## IMPDH1, Inosine-5'-monophosphate dehydrogenase in Sus scrofa [F1SML7]

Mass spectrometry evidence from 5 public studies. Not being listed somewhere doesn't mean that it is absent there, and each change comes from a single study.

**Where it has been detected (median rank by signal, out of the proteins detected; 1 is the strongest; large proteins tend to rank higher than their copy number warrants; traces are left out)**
- peripheral blood mononuclear cells  no. 1300 of 2800 (1 study)
- pancreas  no. 2200 of 6000 (1 study)
- caudate nucleus  no. 2200 of 5100 (1 study)
- cerebral cortex  no. 2600 of 4600 (1 study)
- longissimus dorsi muscle  no. 3200 of 5100 (1 study)
- lung  no. 3900 of 6100 (1 study)